== PPC1, Phosphoenolpyruvate carboxylase 1, Arabidopsis thaliana ==

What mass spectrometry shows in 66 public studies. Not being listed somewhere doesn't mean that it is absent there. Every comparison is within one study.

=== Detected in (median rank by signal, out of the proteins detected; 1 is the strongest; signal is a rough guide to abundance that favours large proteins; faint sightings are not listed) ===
leaf epidermis | #91 of 3700 (1 study)
cell suspension culture | #190 of 4800 (1 study)
leaf epidermis (Arabidopsis thaliana with Fusarium graminearum) | #260 of 3600 (1 study)
root | #360 of 5700 (6 studies, 33 to 480)
seedling (Arabidopsis thaliana with Actinacidiphila cocklensis) | #280 of 2400 (1 study)
dry seed | #320 of 2800 (1 study)
cultured cells | #360 of 3500 (3 studies, 120 to 790)
seedling (Arabidopsis thaliana with Actinacidiphila bryophytorum) | #300 of 2400 (1 study)
whole plant | #470 of 4600 (5 studies, 30 to 3100)
seedling | #660 of 3800 (18 studies, middle half 270 to 890)
leaf | #590 of 2600 (13 studies, middle half 500 to 910)
shoot | #780 of 4400 (5 studies, 280 to 1500)
seed | #470 of 1400 (3 studies, 450 to 540)
leaf trichomes | #480 of 940 (1 study)
rosette | #930 of 3100 (4 studies, 470 to 1100)

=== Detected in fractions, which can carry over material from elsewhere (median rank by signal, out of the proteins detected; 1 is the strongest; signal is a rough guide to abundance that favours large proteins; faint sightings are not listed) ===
cotyledon, soluble fraction | #18 of 1800 (1 study)
hypocotyl, cytosol | #42 of 2900 (1 study)
cell suspension culture, soluble fraction | #270 of 6000 (1 study)
leaf, ammonium sulfate fraction | #200 of 1300 (1 study)
leaf, apoplastic fluid | #240 of 1300 (1 study)
leaf apoplast, apoplastic fluid (Arabidopsis thaliana with Albugo candida) | #400 of 2000 (1 study)
leaf apoplast, apoplastic fluid | #390 of 1800 (1 study)
leaf, soluble fraction | #450 of 2000 (2 studies, 35 to 870)
leaf apoplast, apoplastic fluid (Arabidopsis thaliana with Albugo laibachii) | #520 of 2000 (1 study)
leaf, membranes | #640 of 2600 (1 study)
seed, monosomes | #1100 of 6300 (1 study)
seed, polysomes | #1100 of 5300 (1 study)
root, plasma membrane | #1100 of 4800 (1 study)

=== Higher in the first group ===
low phosphate with jasmonic acid vs control medium [chromatin-enriched fraction of 5-day-old etiolated Arabidopsis thaliana Col-0 seedling shoots]: 4× (n=3)
150 mM NaCl for 2 days vs untreated, in Col-0 [seedlings of Arabidopsis thaliana Col-0]: 2.7× (n=3)
proUBQ10::sfGFP-MfnG (OMY-producing) vs wild type [shoots of 14-day-old Arabidopsis thaliana seedlings grown on MS Gelzan plates]: 1.8× (n=3)
nitrogen starvation vs control with nitrogen [Arabidopsis thaliana Col-0 plants]: 1.6× (n=4)
nitrogen starvation vs control with nitrogen, in atg5 knockout [Arabidopsis thaliana plants]: 1.6× (n=4)
nitrogen starvation vs control with nitrogen, in atg7 knockout [Arabidopsis thaliana plants]: 1.6× (n=4)
nitrogen starvation vs control with nitrogen, in atg8 nine-gene mutant [Arabidopsis thaliana plants]: 1.6× (n=4)

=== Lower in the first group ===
phosphate vs phosphate-starved [Arabidopsis thaliana suspension cell cultures]: 1.6× (n=4)
72 h vs 48 h after imbibition [seeds of Arabidopsis thaliana Col-0]: 2.6× (n=3)
48 h phosphate resupply vs continued phosphate starvation [shoots of Arabidopsis thaliana seedlings]: 1.6× (n=4)

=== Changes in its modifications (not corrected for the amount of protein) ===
K930 ubiquitination (K-ε-GG) (Q9MAH0): dexamethasone (10 µM, 6 h, VND7 induction) vs mock, in VND7-VP16-GR line [10-day-old Arabidopsis thaliana seedlings]: 1.7× lower (n=4)